# PSMD1 (26S proteasome non-ATPase regulatory subunit 1), Sus scrofa

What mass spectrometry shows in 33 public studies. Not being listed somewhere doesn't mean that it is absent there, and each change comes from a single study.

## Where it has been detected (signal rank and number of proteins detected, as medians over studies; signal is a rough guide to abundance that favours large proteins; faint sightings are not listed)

  endometrium; rank 320 of 5100 (1 study)
  pituitary gland; rank 390 of 6400 (1 study)
  IPEC-J2 cells; rank 230 of 2000 (1 study)
  anterior pituitary cells; rank 550 of 6400 (1 study)
  IPEC-J2 cells (Sus scrofa with Salmonella enterica); rank 320 of 2100 (1 study)
  pancreatic ductal organoids; rank 680 of 8300 (1 study)
  oocytes; rank 400 of 1700 (1 study)
  airway leukocytes; rank 560 of 2400 (1 study)
  fermented sausage (Sus scrofa with Lactococcus lactis); rank 520 of 1900 (1 study)
  cerebral cortex; rank 800 of 4600 (1 study)
  pancreas; rank 960 of 6500 (2 studies, 930 to 980)
  lung lower lobe; rank 690 of 3200 (1 study)
  granulosa cells; rank 740 of 3700 (2 studies, 410 to 1100)
  lung upper lobe; rank 670 of 2900 (1 study)
  peripheral blood mononuclear cells; rank 670 of 2800 (1 study)
  lung; rank 920 of 4200 (2 studies, 460 to 1400)
  jejunum; rank 870 of 3500 (1 study)
  caudate nucleus; rank 1100 of 5100 (1 study)
  kidney; rank 860 of 3300 (1 study)
  skeletal muscle; rank 830 of 3000 (1 study)
  longissimus dorsi muscle; rank 1100 of 5100 (1 study)
  jejunum (Sus scrofa domesticus with Porcine epidemic diarrhea virus); rank 580 of 1300 (1 study)
  artery; rank 750 of 2100 (1 study)
  liver; rank 1000 of 3700 (2 studies, 960 to 1100)
  lung; rank 1200 of 4600 (1 study)
  left atrium; rank 1300 of 5200 (1 study)
  jejunum; rank 660 of 1300 (1 study)
  cecum; rank 1100 of 3500 (1 study)
  right atrium; rank 1300 of 5200 (1 study)
  sperm; rank 780 of 1800 (1 study)
  vocal fold; rank 760 of 1600 (1 study)
  left ventricle; rank 1400 of 5000 (1 study)
  right ventricle; rank 1400 of 5000 (1 study)
  stomach pylorus; rank 1100 of 3000 (1 study)
  heart; rank 1000 of 2400 (1 study)
  sperm; rank 920 of 1700 (1 study)
  distal colon; rank 1300 of 3200 (1 study)
  heart; rank 840 of 1400 (1 study)
  small intestine submucosa; rank 820 of 1300 (1 study)
  heart left ventricle; rank 1400 of 3500 (1 study)
  duodenum; rank 1500 of 3500 (1 study)
  breast; rank 1300 of 2200 (1 study)
  ileum; rank 1600 of 3300 (1 study)
  proximal colon; rank 1700 of 3500 (1 study)
  stomach fundus; rank 1600 of 2400 (1 study)

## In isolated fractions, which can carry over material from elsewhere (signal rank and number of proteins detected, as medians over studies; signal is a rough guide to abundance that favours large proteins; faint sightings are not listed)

  liver, microsomes; rank 280 of 1600 (1 study)

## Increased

  longissimus dorsi muscle of small-body Lijiang pigs | 6 months vs 0 months old, small-body Lijiang pigs | 1.7-fold (n=3)